Title: P08288 – Histone H1.11R in Gallus gallus

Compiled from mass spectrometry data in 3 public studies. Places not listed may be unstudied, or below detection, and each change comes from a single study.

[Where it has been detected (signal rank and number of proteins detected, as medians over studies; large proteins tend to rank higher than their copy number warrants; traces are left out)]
- brain	no. 750 of 6300 (1 study)
- blood plasma	no. 370 of 660 (1 study)

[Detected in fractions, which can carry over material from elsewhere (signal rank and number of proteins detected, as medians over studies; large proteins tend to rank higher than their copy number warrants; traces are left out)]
- DT40 cells, chromatin	no. 26 of 4200 (1 study)